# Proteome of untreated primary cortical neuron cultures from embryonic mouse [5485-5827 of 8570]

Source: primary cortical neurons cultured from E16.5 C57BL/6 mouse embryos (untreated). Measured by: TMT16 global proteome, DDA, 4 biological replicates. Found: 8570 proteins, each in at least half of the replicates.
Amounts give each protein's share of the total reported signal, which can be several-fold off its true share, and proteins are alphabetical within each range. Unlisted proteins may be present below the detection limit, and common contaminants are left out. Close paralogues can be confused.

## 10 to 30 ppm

| gene | description |
| --- | --- |
| Acad10 | Acyl-CoA dehydrogenase family member 10 |
| Adcy2 | Adenylate cyclase type 2 |
| Adss1 | Adenylosuccinate synthetase isozyme 1 |
| Aldob | Fructose-bisphosphate aldolase B |
| Alg5 | Dolichyl-phosphate beta-glucosyltransferase |
| Ambra1 | Activating molecule in BECN1-regulated autophagy protein 1 |
| Amer3 | APC membrane recruitment protein 3 |
| Ankrd46 | Ankyrin repeat domain-containing protein 46 |
| Ankrd49 | Ankyrin repeat domain-containing protein 49 |
| Ap4e1 | AP-4 complex subunit epsilon-1 |
| Aplf | Aprataxin and PNK-like factor |
| Aptx | Aprataxin |
| Arhgap24 | Rho GTPase-activating protein 24 |
| Arhgef26 | Rho guanine nucleotide exchange factor 26 |
| Arhgef28 | Rho guanine nucleotide exchange factor 28 |
| Arid5b | AT-rich interactive domain-containing protein 5B |
| Arl1 | ADP-ribosylation factor-like protein 1 |
| Asf1a | Histone chaperone ASF1A |
| Asphd1 | Aspartate beta-hydroxylase domain-containing protein 1 |
| Atl3 | Atlastin-3 |
| Atp11b | Phospholipid-transporting ATPase IF |
| Atp5mj | ATP synthase membrane subunit j |
| Atxn1l | Ataxin-1-like |
| Bbs2 | BBSome complex member BBS2 |
| Bckdhb | 2-oxoisovalerate dehydrogenase subunit beta, mitochondrial |
| Bcl7c | B-cell CLL/lymphoma 7 protein family member C |
| Bet1l | BET1-like protein |
| Bhmt | Betaine--homocysteine S-methyltransferase 1 |
| Bin3 | Bridging integrator 3 |
| Bmp3 | Bone morphogenetic protein 3 |
| Bod1 | Biorientation of chromosomes in cell division protein 1 |
| Borcs7 | BLOC-1-related complex subunit 7 |
| Cab39l | Calcium-binding protein 39-like |
| Cacna1c | Voltage-dependent L-type calcium channel subunit alpha-1C |
| Cacng8 | Voltage-dependent calcium channel gamma-8 subunit |
| Casp9 | Caspase-9 |
| Cbx6 | Chromobox protein homolog 6 |
| Ccdc184 | Coiled-coil domain-containing protein 184 |
| Ccsap | Centriole, cilia and spindle-associated protein |
| Cd151 | CD151 antigen |
| Cdh12 | Cadherin-12 |
| Cdh4 | Cadherin-4 |
| Cdh8 | Cadherin-8 |
| Cdkn2aipnl | CDKN2AIP N-terminal-like protein |
| Cep120 | Centrosomal protein of 120 kDa |
| Cfap20 | Cilia- and flagella-associated protein 20 |
| Chchd1 | Small ribosomal subunit protein mS37 |
| Chka | Choline kinase alpha |
| Chmp1b2 | Charged multivesicular body protein 1B2 |
| Chsy3 | Chondroitin sulfate synthase 3 |
| Clasrp | CLK4-associating serine/arginine rich protein |
| Cmc1 | COX assembly mitochondrial protein homolog |
| Cmc4 | Cx9C motif-containing protein 4 |
| Cnep1r1 | Nuclear envelope phosphatase-regulatory subunit 1 |
| Cnnm1 | Metal transporter |
| Commd5 | COMM domain-containing protein 5 |
| Cox7c | Cytochrome c oxidase subunit 7C, mitochondrial |
| Cpped1 | Serine/threonine-protein phosphatase CPPED1 |
| Cpt1a | Carnitine O-palmitoyltransferase 1, liver isoform |
| Crbn | Protein cereblon |
| Crhbp | Corticotropin-releasing factor-binding protein |
| Crim1 | Cysteine-rich motor neuron 1 protein |
| Ctdspl2 | CTD small phosphatase-like protein 2 |
| Ctu1 | Cytoplasmic tRNA 2-thiolation protein 1 |
| Cwf19l1 | CWF19-like protein 1 |
| Cyb5a | Cytochrome b5 |
| Dact3 | Dapper homolog 3 |
| Dbp | D site-binding protein |
| Dctpp1 | dCTP pyrophosphatase 1 |
| Dennd5a | DENN domain-containing protein 5A |
| Dhfr | Dihydrofolate reductase |
| Dimt1 | Dimethyladenosine transferase |
| Dlgap2 | Disks large-associated protein 2 |
| Dnajc28 | DnaJ homolog subfamily C member 28 |
| Dnajc30 | DnaJ homolog subfamily C member 30, mitochondrial |
| Dr1 | Protein Dr1 |
| Dtd2 | D-aminoacyl-tRNA deacylase 2 |
| Dtx2 | Probable E3 ubiquitin-protein ligase DTX2 |
| Dusp12 | Dual specificity protein phosphatase 12 |
| Dym | Dymeclin |
| Dyrk1b | Dual specificity tyrosine-phosphorylation-regulated kinase 1B |
| Ecd | Protein ecdysoneless homolog |
| Edem3 | ER degradation-enhancing alpha-mannosidase-like protein 3 |
| Efr3a | Protein EFR3 homolog A |
| Eid2 | EP300-interacting inhibitor of differentiation 2 |
| Eif6 | Eukaryotic translation initiation factor 6 |
| Elp6 | Elongator complex protein 6 |
| Emb | Embigin |
| Epb41l5 | Band 4.1-like protein 5 |
| Fam133b | Protein FAM133B |
| Fam135b | Protein FAM135B |
| Fam13c | Protein FAM13C |
| Faxc | Failed axon connections homolog |
| Fbxl15 | F-box/LRR-repeat protein 15 |
| Fbxl2 | F-box/LRR-repeat protein 2 |
| Fbxo10 | F-box only protein 10 |
| Fbxo6 | F-box only protein 6 |
| Fcho1 | F-BAR domain only protein 1 |
| Fhit | Bis(5'-adenosyl)-triphosphatase |
| Fhl2 | Four and a half LIM domains protein 2 |
| Flywch1 | FLYWCH-type zinc finger-containing protein 1 |
| Fnta | Protein farnesyltransferase/geranylgeranyltransferase type-1 subunit alpha |
| Fosl2 | Fos-related antigen 2 |
| Foxo3 | Forkhead box protein O3 |
| Foxred2 | FAD-dependent oxidoreductase domain-containing protein 2 |
| Frrs1l | DOMON domain-containing protein FRRS1L |
| Fst | Follistatin |
| Fstl1 | Follistatin-related protein 1 |
| Fzd3 | Frizzled-3 |
| Get4 | Golgi to ER traffic protein 4 homolog |
| Gfap | Glial fibrillary acidic protein |
| Glce | D-glucuronyl C5-epimerase |
| Gmppa | Mannose-1-phosphate guanylyltransferase regulatory subunit alpha |
| Gng2 | Guanine nucleotide-binding protein G(I)/G(S)/G(O) subunit gamma-2 |
| Golm1 | Golgi membrane protein 1 |
| Grik3 | Glutamate receptor ionotropic, kainate 3 |
| Grk3 | G protein-coupled receptor kinase 3 |
| Grm1 | Metabotropic glutamate receptor 1 |
| Grn | Progranulin |
| Haus7 | HAUS augmin-like complex subunit 7 |
| Hdhd5 | Haloacid dehalogenase-like hydrolase domain-containing 5 |
| Hectd2 | Probable E3 ubiquitin-protein ligase HECTD2 |
| Hirip3 | HIRA-interacting protein 3 |
| Homer3 | Homer protein homolog 3 |
| Iba57 | Iron-sulfur cluster assembly factor IBA57, mitochondrial |
| Ift22 | Intraflagellar transport protein 22 homolog |
| Ing1 | Inhibitor of growth protein 1 |
| Inpp4b | Type II inositol 3,4-bisphosphate 4-phosphatase |
| Ints12 | Integrator complex subunit 12 |
| Itgb5 | Integrin beta-5 |
| Ivns1abp | Influenza virus NS1A-binding protein homolog |
| Jak2 | Tyrosine-protein kinase JAK2 |
| Kat2a | Histone acetyltransferase KAT2A |
| Kcna3 | Potassium voltage-gated channel subfamily A member 3 |
| Kcnj3 | G protein-activated inward rectifier potassium channel 1 |
| Kcnq3 | Potassium voltage-gated channel subfamily KQT member 3 |
| Kct2 | Keratinocyte-associated transmembrane protein 2 |
| Kctd1 | BTB/POZ domain-containing protein KCTD1 |
| Kdm2a | Lysine-specific demethylase 2A |
| Klhdc10 | Kelch domain-containing protein 10 |
| Klhl3 | Kelch-like protein 3 |
| L3mbtl3 | Lethal(3)malignant brain tumor-like protein 3 |
| Lamp2 | Lysosome-associated membrane glycoprotein 2 |
| Limd2 | LIM domain-containing protein 2 |
| Limk1 | LIM domain kinase 1 |
| Lingo2 | Leucine-rich repeat and immunoglobulin-like domain-containing nogo receptor-interacting protein 2 |
| Lrfn1 | Leucine-rich repeat and fibronectin type III domain-containing protein 1 |
| Lrrc45 | Leucine-rich repeat-containing protein 45 |
| Lrrtm2 | Leucine-rich repeat transmembrane neuronal protein 2 |
| Lyrm9 | LYR motif-containing protein 9 |
| Mak16 | Protein MAK16 homolog |
| Man1a1 | Mannosyl-oligosaccharide 1,2-alpha-mannosidase IA |
| Map3k10 | Mitogen-activated protein kinase kinase kinase 10 |
| Map3k2 | Mitogen-activated protein kinase kinase kinase 2 |
| Mapda | N6-Methyl-AMP deaminase |
| Marchf9 | E3 ubiquitin-protein ligase MARCHF9 |
| Max | Protein max |
| Mbd2 | Methyl-CpG-binding domain protein 2 |
| Mcm4 | DNA replication licensing factor MCM4 |
| Meak7 | MTOR-associated protein MEAK7 |
| Med13 | Mediator of RNA polymerase II transcription subunit 13 |
| Med20 | Mediator of RNA polymerase II transcription subunit 20 |
| Med28 | Mediator of RNA polymerase II transcription subunit 28 |
| Med6 | Mediator of RNA polymerase II transcription subunit 6 |
| Mef2c | Myocyte-specific enhancer factor 2C |
| Memo1 | Protein MEMO1 |
| Mettl15 | 12S rRNA N(4)-cytidine methyltransferase METTL15 |
| Mfap3l | Microfibrillar-associated protein 3-like |
| Mgat2 | Alpha-1,6-mannosyl-glycoprotein 2-beta-N-acetylglucosaminyltransferase |
| Micall2 | MICAL-like protein 2 |
| Mix23 | Protein MIX23 |
| Mnat1 | CDK-activating kinase assembly factor MAT1 |
| Mob1b/Mob1a | MOB kinase activator 1B |
| Mri1 | Methylthioribose-1-phosphate isomerase |
| Mrpl44 | Large ribosomal subunit protein mL44 |
| Mrps17 | Small ribosomal subunit protein uS17m |
| Mrps33 | Small ribosomal subunit protein mS33 |
| Msi1 | RNA-binding protein Musashi homolog 1 |
| Mtmr6 | Phosphatidylinositol-3,5-bisphosphate 3-phosphatase MTMR6 |
| Mtnd1 | NADH-ubiquinone oxidoreductase chain 1 |
| Myadm | Myeloid-associated differentiation marker |
| Myh11 | Myosin-11 |
| Myh14 | Myosin-14 |
| Myl1/Myl3 | Myosin light chain 1/3, skeletal muscle isoform |
| Mypop | Myb-related transcription factor, partner of profilin |
| Nap1l3 | Nucleosome assembly protein 1-like 3 |
| Ncapd2 | Condensin complex subunit 1 |
| Ncbp2as2 | Ncbp2 antisense 2 (head to head) |
| Nek4 | Serine/threonine-protein kinase Nek4 |
| Nfkb1 | Nuclear factor NF-kappa-B p105 subunit |
| Nktr | NK-tumor recognition protein |
| Nob1 | RNA-binding protein NOB1 |
| Nol3 | Nucleolar protein 3 |
| Nol6 | Nucleolar protein 6 |
| Notch2 | Neurogenic locus notch homolog protein 2 |
| Nova1 | RNA-binding protein Nova-1 |
| Nqo2 | Ribosyldihydronicotinamide dehydrogenase [quinone] |
| Nsd3 | Histone-lysine N-methyltransferase NSD3 |
| Ntmt1 | N-terminal Xaa-Pro-Lys N-methyltransferase 1 |
| Nucks1 | Nuclear ubiquitous casein and cyclin-dependent kinase substrate 1 |
| Nudt17 | m7GpppN-mRNA hydrolase NUDT17 |
| Osbpl5 | Oxysterol-binding protein-related protein 5 |
| Pals1 | Protein PALS1 |
| Pank1 | Pantothenate kinase 1 |
| Pard3 | Partitioning defective 3 homolog |
| Parl | Presenilin-associated rhomboid-like protein, mitochondrial |
| Pawr | PRKC apoptosis WT1 regulator protein |
| Pcdhga10 | Protocadherin gamma A10 |
| Pcmtd1 | Protein-L-isoaspartate O-methyltransferase domain-containing protein 1 |
| Pdcd2 | Programmed cell death protein 2 |
| Pdcd7 | Programmed cell death protein 7 |
| Pde1a | Dual specificity calcium/calmodulin-dependent 3',5'-cyclic nucleotide phosphodiesterase 1A |
| Pex13 | Peroxisomal membrane protein PEX13 |
| Phc3 | Polyhomeotic-like protein 3 |
| Phf23 | PHD finger protein 23 |
| Phf8 | Histone lysine demethylase PHF8 |
| Phlpp1 | PH domain leucine-rich repeat-containing protein phosphatase 1 |
| Phospho2 | Pyridoxal phosphate phosphatase PHOSPHO2 |
| Pip5k1a | Phosphatidylinositol 4-phosphate 5-kinase type-1 alpha |
| Pja2 | E3 ubiquitin-protein ligase Praja-2 |
| Plcxd3 | PI-PLC X domain-containing protein 3 |
| Plpp6 | Polyisoprenoid diphosphate/phosphate phosphohydrolase PLPP6 |
| Pnck | Calcium/calmodulin-dependent protein kinase type 1B |
| Pnpo | Pyridoxine-5'-phosphate oxidase |
| Poglut1 | Protein O-glucosyltransferase 1 |
| Poglut3 | Protein O-glucosyltransferase 3 |
| Prdm2 | PR domain zinc finger protein 2 |
| Prkag2 | 5'-AMP-activated protein kinase subunit gamma-2 |
| Prxl2b | Prostamide/prostaglandin F synthase |
| Ptpmt1 | Phosphatidylglycerophosphatase and protein-tyrosine phosphatase 1 |
| Ptpre | Receptor-type tyrosine-protein phosphatase epsilon |
| Ptprr | Receptor-type tyrosine-protein phosphatase R |
| Pttg1ip | Pituitary tumor-transforming gene 1 protein-interacting protein |
| Pwp1 | Periodic tryptophan protein 1 homolog |
| Q9D7E4 | UPF0449 protein C19orf25 homolog |
| QNG1 | Queuosine 5'-phosphate N-glycosylase/hydrolase |
| Rab27b | Ras-related protein Rab-27B |
| Rab5if | GEL complex subunit OPTI |
| Rad23a | UV excision repair protein RAD23 homolog A |
| Rassf2 | Ras association domain-containing protein 2 |
| Rb1 | Retinoblastoma-associated protein |
| Rbm42 | RNA-binding protein 42 |
| Rbm8a | RNA-binding protein 8A |
| Rcan1 | Calcipressin-1 |
| Rexo1 | RNA exonuclease 1 homolog |
| Rfc3 | Replication factor C subunit 3 |
| Rmnd5a | E3 ubiquitin-protein ligase RMND5A |
| Rnaseh2b | Ribonuclease H2 subunit B |
| Rnf10 | E3 ubiquitin-protein ligase RNF10 |
| Rnf130 | E3 ubiquitin-protein ligase RNF130 |
| Rnf185 | E3 ubiquitin-protein ligase RNF185 |
| Rock1 | Rho-associated protein kinase 1 |
| Rpap1 | RNA polymerase II-associated protein 1 |
| Rpl7l1 | Large ribosomal subunit protein uL30-like 1 |
| Rpusd2 | Pseudouridylate synthase RPUSD2 |
| Rpusd4 | Pseudouridylate synthase RPUSD4, mitochondrial |
| Rspo3 | R-spondin-3 |
| Rsrc1 | Serine/Arginine-related protein 53 |
| S100a11 | Protein S100-A11 |
| Scn3b | Sodium channel regulatory subunit beta-3 |
| Sdhaf3 | Succinate dehydrogenase assembly factor 3, mitochondrial |
| Selenot | Thioredoxin reductase-like selenoprotein T |
| Sema4a | Semaphorin-4A |
| Septin4 | Septin-4 |
| Serac1 | Protein SERAC1 |
| Serinc3 | Serine incorporator 3 |
| Sharpin | Sharpin |
| Shb | SH2 domain-containing adapter protein B |
| Shd | SH2 domain-containing adapter protein D |
| Shisa9 | Protein shisa-9 |
| Sike1 | Suppressor of IKBKE 1 |
| Skic8 | Superkiller complex protein 8 |
| Slc25a10 | Mitochondrial dicarboxylate carrier |
| Slc25a29 | Mitochondrial basic amino acids transporter |
| Slc2a1 | Solute carrier family 2, facilitated glucose transporter member 1 |
| Slitrk3 | SLIT and NTRK-like protein 3 |
| Smg6 | Telomerase-binding protein EST1A |
| Smg9 | Nonsense-mediated mRNA decay factor SMG9 |
| Smpd2 | Sphingomyelin phosphodiesterase 2 |
| Snip1 | Smad nuclear-interacting protein 1 |
| Sp9 | Transcription factor Sp9 |
| Sparc | SPARC |
| Sphk2 | Sphingosine kinase 2 |
| St6galnac5 | Alpha-N-acetylgalactosaminide alpha-2,6-sialyltransferase 5 |
| St8sia1 | Alpha-N-acetylneuraminide alpha-2,8-sialyltransferase |
| Strip2 | Striatin-interacting proteins 2 |
| Stx17 | Syntaxin-17 |
| Suclg2 | Succinate--CoA ligase [GDP-forming] subunit beta, mitochondrial |
| Sumf1 | Formylglycine-generating enzyme |
| Sv2c | Synaptic vesicle glycoprotein 2C |
| Svil | Supervillin |
| Syt16 | Synaptotagmin-16 |
| Syvn1 | E3 ubiquitin-protein ligase synoviolin |
| Tab2 | TGF-beta-activated kinase 1 and MAP3K7-binding protein 2 |
| Taf1 | Transcription initiation factor TFIID subunit 1 |
| Taf11 | Transcription initiation factor TFIID subunit 11 |
| Taf12 | Transcription initiation factor TFIID subunit 12 |
| Taf4 | TATA-box binding protein associated factor 4 |
| Taf7 | Transcription initiation factor TFIID subunit 7 |
| Taf9 | Transcription initiation factor TFIID subunit 9 |
| Tbc1d2b | TBC1 domain family member 2B |
| Tbc1d8b | TBC1 domain family member 8B |
| Tbc1d9 | TBC1 domain family member 9 |
| Tceal1 | Transcription elongation factor A protein-like 1 |
| Tdp1 | Tyrosyl-DNA phosphodiesterase 1 |
| Thra | Thyroid hormone receptor alpha |
| Timm10b | Mitochondrial import inner membrane translocase subunit Tim10 B |
| Timmdc1 | Complex I assembly factor TIMMDC1, mitochondrial |
| Tm7sf2 | Delta(14)-sterol reductase TM7SF2 |
| Tmem145 | Transmembrane protein 145 |
| Tmub1 | Transmembrane and ubiquitin-like domain-containing protein 1 |
| Tpgs2 | Tubulin polyglutamylase complex subunit 2 |
| Trhde | Thyrotropin-releasing hormone-degrading ectoenzyme |
| Trim27 | Zinc finger protein RFP |
| Trim36 | E3 ubiquitin-protein ligase Trim36 |
| Trip10 | Cdc42-interacting protein 4 |
| Triqk | Triple QxxK/R motif-containing protein |
| Trmt5 | tRNA (guanine(37)-N(1))-methyltransferase |
| Tssc4 | U5 small nuclear ribonucleoprotein TSSC4 |
| Ttc19 | Tetratricopeptide repeat protein 19, mitochondrial |
| Ttc4 | Tetratricopeptide repeat protein 4 |
| Tti2 | TELO2-interacting protein 2 |
| Txlng | Gamma-taxilin |
| Ubl3 | Ubiquitin-like protein 3 |
| Urb2 | URB2 ribosome biogenesis 2 homolog (S. cerevisiae) |
| Usp36 | Ubiquitin carboxyl-terminal hydrolase 36 |
| Vps37a | Vacuolar protein sorting-associated protein 37A |
| Washc3 | WASH complex subunit 3 |
| Wdcp | WD repeat and coiled-coil-containing protein |
| Wdr53 | WD repeat-containing protein 53 |
| Wdr70 | WD repeat-containing protein 70 |
| Wnt7b | Protein Wnt-7b |
| Wwc2 | Protein WWC2 |
| Wwp2 | NEDD4-like E3 ubiquitin-protein ligase WWP2 |
| Zbtb47 | Zinc finger and BTB domain containing 47 |
| Zcchc17 | Zinc finger CCHC domain-containing protein 17 |
| Zfp362 | Zinc finger protein 362 |
| Zfp788 | Zinc finger protein 788 |
| Zfp9 | Zinc finger protein 9 |
| Znf316 | Zinc finger protein 316 |
| Znf428 | Zinc finger protein 428 |
| Znf574 | Zinc finger protein 574 |
| Znf704 | Zinc finger protein 704 |